== Proteome of human primary hepatocyte spheroids after one week in Hepatocyte Maintenance Medium [1-202 of 3651] ==

Cryopreserved primary human hepatocytes were thawed and seeded in ultra-low-attachment 384-well plates, where they aggregate into 3D spheroids. After two days the medium was switched to Hepatocyte Maintenance Medium, a commercial medium of undisclosed composition. Spheroids were collected one week into culture. Spheroid culture is used to keep hepatocytes differentiated for longer than flat 2D culture allows, for drug metabolism and toxicity studies.

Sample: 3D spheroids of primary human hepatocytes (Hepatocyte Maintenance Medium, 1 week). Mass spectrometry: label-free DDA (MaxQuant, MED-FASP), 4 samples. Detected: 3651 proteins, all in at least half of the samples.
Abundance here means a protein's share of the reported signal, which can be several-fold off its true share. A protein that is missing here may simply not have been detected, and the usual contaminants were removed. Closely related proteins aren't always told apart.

Carbamoyl-phosphate synthase [ammonia], mitochondrial (CPS1): 42000 ppm; Albumin (ALB): 40000 ppm; All-trans-retinol dehydrogenase [NAD(+)] ADH1B (ADH1B): 26000 ppm; Alanine--glyoxylate aminotransferase (AGXT): 16000 ppm; Actin, cytoplasmic 2 (ACTG1): 14000 ppm; Aldehyde dehydrogenase 1A1 (ALDH1A1): 11000 ppm; Fatty acid synthase (FASN): 11000 ppm; Epoxide hydrolase 1 (EPHX1): 11000 ppm; Apolipoprotein E (APOE): 10000 ppm; Fructose-bisphosphate aldolase B (ALDOB): 9700 ppm; Hydroxymethylglutaryl-CoA synthase, mitochondrial (HMGCS2): 9500 ppm; Liver carboxylesterase 1 (CES1): 9100 ppm; Trifunctional enzyme subunit alpha, mitochondrial (HADHA): 7900 ppm; Aldehyde dehydrogenase, mitochondrial (ALDH2): 7200 ppm; All-trans-retinol dehydrogenase [NAD(+)] ADH4 (ADH4): 7100 ppm; 3-ketoacyl-CoA thiolase, mitochondrial (ACAA2): 7000 ppm; Peroxisomal bifunctional enzyme (EHHADH): 6900 ppm; Keratin, type I cytoskeletal 18 (KRT18): 6500 ppm; Enoyl-CoA hydratase, mitochondrial (ECHS1): 6500 ppm; Elongation factor 1-alpha 1 (EEF1A1/EEF1A1P5): 6500 ppm; 60 kDa heat shock protein, mitochondrial (HSPD1): 6400 ppm; Glutamate dehydrogenase 1, mitochondrial (GLUD1): 6300 ppm.
Myosin-9 (MYH9): 6200 ppm; Formimidoyltransferase-cyclodeaminase (FTCD): 5800 ppm; ATP synthase F(1) complex subunit beta, mitochondrial (ATP5F1B): 5800 ppm; Keratin, type II cytoskeletal 8 (KRT8): 5700 ppm; Cytosolic 10-formyltetrahydrofolate dehydrogenase (ALDH1L1): 5700 ppm; Alcohol dehydrogenase 1C (ADH1C): 5500 ppm; Protein disulfide-isomerase (P4HB): 5500 ppm; Alpha-enolase (ENO1): 5300 ppm; L-xylulose reductase (DCXR): 5200 ppm; Glutathione S-transferase A1 (GSTA1): 4700 ppm; Phosphoenolpyruvate carboxykinase [GTP], mitochondrial (PCK2): 4700 ppm; ATP synthase F(1) complex subunit alpha, mitochondrial (ATP5F1A): 4400 ppm; Long-chain-fatty-acid--CoA ligase 1 (ACSL1): 4400 ppm; Argininosuccinate synthase (ASS1): 4400 ppm; Phosphatidylethanolamine-binding protein 1 (PEBP1): 4300 ppm; Sterol carrier protein 2 (SCP2): 4200 ppm; Fatty acid-binding protein, liver (FABP1): 4000 ppm; Arginase-1 (ARG1): 3900 ppm; Calreticulin (CALR): 3900 ppm; Glycine amidinotransferase, mitochondrial (GATM): 3900 ppm; Electron transfer flavoprotein subunit alpha, mitochondrial (ETFA): 3800 ppm; 4-hydroxyphenylpyruvate dioxygenase (HPD): 3700 ppm.
Malate dehydrogenase, mitochondrial (MDH2): 3700 ppm; Endoplasmic reticulum chaperone BiP (HSPA5): 3700 ppm; Catalase (CAT): 3600 ppm; Acetyl-CoA acetyltransferase, mitochondrial (ACAT1): 3600 ppm; Delta-1-pyrroline-5-carboxylate dehydrogenase, mitochondrial (ALDH4A1): 3400 ppm; Apolipoprotein B-100 (APOB): 3400 ppm; C-1-tetrahydrofolate synthase, cytoplasmic (MTHFD1): 3400 ppm; Peroxiredoxin-6 (PRDX6): 3400 ppm; Cathepsin D (CTSD): 3200 ppm; Ornithine transcarbamylase, mitochondrial (OTC): 3100 ppm; Triosephosphate isomerase (TPI1): 3100 ppm; Complement C3 (C3): 3100 ppm; Elongation factor 2 (EEF2): 3100 ppm; Annexin A6 (ANXA6): 3000 ppm; UTP--glucose-1-phosphate uridylyltransferase (UGP2): 3000 ppm; Thiosulfate sulfurtransferase (TST): 3000 ppm; Acyl-coenzyme A synthetase ACSM2B, mitochondrial (ACSM2B): 2900 ppm; Superoxide dismutase [Mn], mitochondrial (SOD2): 2900 ppm; Apolipoprotein A-I (APOA1): 2900 ppm; Serpin family A member 1 (SERPINA1): 2900 ppm; ADP/ATP translocase 3 (SLC25A6): 2800 ppm; Isocitrate dehydrogenase [NADP] cytoplasmic (IDH1): 2700 ppm.
Betaine--homocysteine S-methyltransferase 1 (BHMT): 2700 ppm; 2,4-dienoyl-CoA reductase [(3E)-enoyl-CoA-producing], mitochondrial (DECR1): 2600 ppm; Stress-70 protein, mitochondrial (HSPA9): 2600 ppm; Annexin A2 (ANXA2/ANXA2P2): 2600 ppm; Peroxiredoxin-1 (PRDX1): 2600 ppm; Aspartate aminotransferase, mitochondrial (GOT2): 2500 ppm; 4-aminobutyrate aminotransferase, mitochondrial (ABAT): 2500 ppm; 2-Hydroxyacid oxidase 1 (HAO1): 2400 ppm; Phosphoglycerate kinase 1 (PGK1): 2400 ppm; Methylmalonate-semialdehyde/malonate-semialdehyde dehydrogenase [acylating], mitochondrial (ALDH6A1): 2400 ppm; Cofilin-1 (CFL1): 2400 ppm; L-lactate dehydrogenase A chain (LDHA): 2400 ppm; Endoplasmin (HSP90B1): 2300 ppm; Neuroblast differentiation-associated protein AHNAK (AHNAK): 2200 ppm; Heat shock protein HSP 90-alpha (HSP90AA1): 2200 ppm; Protein disulfide-isomerase A4 (PDIA4): 2200 ppm; Protein disulfide-isomerase A3 (PDIA3): 2200 ppm; Microsomal triglyceride transfer protein large subunit (MTTP): 2200 ppm; Electron transfer flavoprotein subunit beta (ETFB): 2200 ppm; Clusterin (CLU): 2200 ppm; Aldo-keto reductase family 1 member C3 (AKR1C3): 2200 ppm; Isocitrate dehydrogenase [NADP], mitochondrial (IDH2): 2200 ppm.
Succinate-semialdehyde dehydrogenase, mitochondrial (ALDH5A1): 2100 ppm; Amine oxidase [flavin-containing] B (MAOB): 2100 ppm; Hemopexin (HPX): 2100 ppm; Heat shock cognate 71 kDa protein (HSPA8): 2100 ppm; Prostaglandin reductase 1 (PTGR1): 2100 ppm; Trifunctional enzyme subunit beta, mitochondrial (HADHB): 2100 ppm; Filamin-B (FLNB): 2100 ppm; Apolipoprotein C-III (APOC3): 2100 ppm; NAD(P) transhydrogenase, mitochondrial (NNT): 2100 ppm; Alcohol dehydrogenase class-3 (ADH5): 2000 ppm; Hydroxyacyl-coenzyme A dehydrogenase, mitochondrial (HADH): 2000 ppm; Haptoglobin (HP): 2000 ppm; Flavin-containing monooxygenase 3 (FMO3): 2000 ppm; Calnexin (CANX): 2000 ppm; Short/branched chain specific acyl-CoA dehydrogenase, mitochondrial (ACADSB): 2000 ppm; Alpha-aminoadipic semialdehyde dehydrogenase (ALDH7A1): 2000 ppm; Peroxisomal multifunctional enzyme type 2 (HSD17B4): 1900 ppm; Triokinase/FMN cyclase (TKFC): 1900 ppm; Vitronectin (VTN): 1900 ppm; Glyceraldehyde-3-phosphate dehydrogenase (GAPDH): 1900 ppm; Spectrin alpha chain, non-erythrocytic 1 (SPTAN1): 1900 ppm; Short-chain specific acyl-CoA dehydrogenase, mitochondrial (ACADS): 1900 ppm.
Alcohol dehydrogenase 6 (ADH6): 1900 ppm; Pyruvate carboxylase, mitochondrial (PC): 1800 ppm; 17-beta-hydroxysteroid dehydrogenase type 6 (HSD17B6): 1800 ppm; Carbonyl reductase [NADPH] 1 (CBR1): 1800 ppm; Aldo-keto reductase family 1 member C1 (AKR1C1): 1800 ppm; 3-ketoacyl-CoA thiolase, peroxisomal (ACAA1): 1800 ppm; Methanethiol oxidase (SELENBP1): 1800 ppm; Cytochrome b5 (CYB5A): 1800 ppm; Long-chain fatty acid transport protein 5 (SLC27A5): 1800 ppm; Alcohol dehydrogenase 1A (ADH1A): 1700 ppm; Neutral alpha-glucosidase AB (GANAB): 1700 ppm; Fibronectin (FN1): 1700 ppm; Spectrin beta chain, non-erythrocytic 1 (SPTBN1): 1700 ppm; Retinol dehydrogenase 16 (RDH16): 1700 ppm; Tubulin beta-4B chain (TUBB4B/TUBB4A): 1700 ppm; Profilin-1 (PFN1): 1700 ppm; Fructose-1,6-bisphosphatase 1 (FBP1): 1600 ppm; Electrogenic aspartate/glutamate antiporter SLC25A13, mitochondrial (SLC25A13): 1600 ppm; D-beta-hydroxybutyrate dehydrogenase, mitochondrial (BDH1): 1600 ppm; Tubulin alpha-1B chain (TUBA1B): 1600 ppm; Alpha-1-acid glycoprotein 1 (ORM1): 1600 ppm; Protein-glutamine gamma-glutamyltransferase 2 (TGM2): 1600 ppm.
Quinone oxidoreductase (CRYZ): 1500 ppm; Peptidyl-prolyl cis-trans isomerase A (PPIA): 1500 ppm; UDP-glucuronosyltransferase 2B4 (UGT2B4): 1500 ppm; Prohibitin-2 (PHB2): 1500 ppm; Glutathione S-transferase omega-1 (GSTO1): 1500 ppm; Serine hydroxymethyltransferase, cytosolic (SHMT1): 1500 ppm; Aminoacylase-1 (ACY1): 1500 ppm; Dolichyl-diphosphooligosaccharide--protein glycosyltransferase subunit 1 (RPN1): 1500 ppm; Peptidyl-prolyl cis-trans isomerase B (PPIB): 1500 ppm; Alpha-actinin-4 (ACTN4): 1500 ppm; Ras GTPase-activating-like protein IQGAP2 (IQGAP2): 1400 ppm; Glyoxylate reductase/hydroxypyruvate reductase (GRHPR): 1400 ppm; Delta(3,5)-Delta(2,4)-dienoyl-CoA isomerase, mitochondrial (ECH1): 1400 ppm; Protein AMBP (AMBP): 1400 ppm; Fibrinogen alpha chain (FGA): 1400 ppm; Thioredoxin (TXN): 1400 ppm; 3-mercaptopyruvate sulfurtransferase (MPST): 1400 ppm; Nicotinamide phosphoribosyltransferase (NAMPT): 1400 ppm; Sorbitol dehydrogenase (SORD): 1400 ppm; Prosaposin (PSAP): 1400 ppm; 10 kDa heat shock protein, mitochondrial (HSPE1): 1400 ppm; Solute carrier family 25 member 3 (SLC25A3): 1300 ppm.
Phosphoglucomutase-1 (PGM1): 1300 ppm; 14-3-3 protein epsilon (YWHAE): 1300 ppm; Glycogen phosphorylase, liver form (PYGL): 1300 ppm; Elongation factor 1-gamma (EEF1G): 1300 ppm; Fibrinogen gamma chain (FGG): 1300 ppm; Aldo-keto reductase family 1 member A1 (AKR1A1): 1300 ppm; Argininosuccinate lyase (ASL): 1300 ppm; Histone H3.3 (H3-3A): 1300 ppm; Acyl-coenzyme A thioesterase 2, mitochondrial (ACOT2): 1300 ppm; UDP-glucuronosyltransferase 2B15 (UGT2B15): 1200 ppm; NADPH--cytochrome P450 reductase (POR): 1200 ppm; S-adenosylmethionine synthase isoform type-1 (MAT1A): 1200 ppm; Cytochrome P450 3A4 (CYP3A4): 1200 ppm; Vitamin D-binding protein (GC): 1200 ppm; Clathrin heavy chain 1 (CLTC): 1200 ppm; Cytosolic non-specific dipeptidase (CNDP2): 1200 ppm; Transketolase (TKT): 1200 ppm; Alanine aminotransferase 1 (GPT): 1200 ppm; Bile acid-CoA:amino acid N-acyltransferase (BAAT): 1200 ppm; Microsomal glutathione S-transferase 1 (MGST1): 1200 ppm; Succinate--CoA ligase [GDP-forming] subunit beta, mitochondrial (SUCLG2): 1200 ppm; Plectin (PLEC): 1200 ppm.
Cocaine esterase (CES2): 1200 ppm; Rab GDP dissociation inhibitor beta (GDI2): 1200 ppm; Glycine N-acyltransferase (GLYAT): 1100 ppm; Glutathione S-transferase Mu 1 (GSTM1): 1100 ppm; Carbonic anhydrase 2 (CA2): 1100 ppm; Non-selective voltage-gated ion channel VDAC1 (VDAC1): 1100 ppm; Mitochondrial carnitine/acylcarnitine carrier protein (SLC25A20): 1100 ppm; Succinate dehydrogenase [ubiquinone] flavoprotein subunit, mitochondrial (SDHA): 1100 ppm; Transitional endoplasmic reticulum ATPase (VCP): 1100 ppm; ADP/ATP translocase 2 (SLC25A5): 1100 ppm; Histone H2B type 2-E (H2BC21/H2BC3/H2BC17/…): 1100 ppm; Ubiquitin-ribosomal protein eS31 fusion protein (RPS27A/UBC): 1100 ppm; Retinol-binding protein 4 (RBP4): 1100 ppm; Transthyretin (TTR): 1100 ppm; UDP-glucuronosyltransferase 2B7 (UGT2B7): 1100 ppm; Heat shock protein beta-1 (HSPB1): 1100 ppm; Sulfotransferase 2A1 (SULT2A1): 1100 ppm; Peroxisomal acyl-coenzyme A oxidase 2 (ACOX2): 1100 ppm; Bifunctional epoxide hydrolase 2 (EPHX2): 1100 ppm; Amine oxidase [flavin-containing] A (MAOA): 1100 ppm; Histone H4 (H4C1): 1100 ppm; Ribosome-binding protein 1 (RRBP1): 1000 ppm.
Beta-2-glycoprotein 1 (APOH): 1000 ppm; UDP-glucose 6-dehydrogenase (UGDH): 1000 ppm; 11-beta-hydroxysteroid dehydrogenase 1 (HSD11B1): 1000 ppm; Fibrinogen beta chain (FGB): 1000 ppm.

Carbamoyl-phosphate synthase 1 still leads the list, alongside other hepatocyte enzymes such as alcohol dehydrogenases, aldolase B and AGXT. Secreted hepatocyte products, including albumin and apolipoproteins E and B-100, rank highly, consistent with ongoing plasma-protein synthesis. Cytoskeletal and adhesion-related proteins such as non-muscle myosin-9 and keratins 8 and 18 are also prominent; they are expected while cells build contacts during spheroid formation.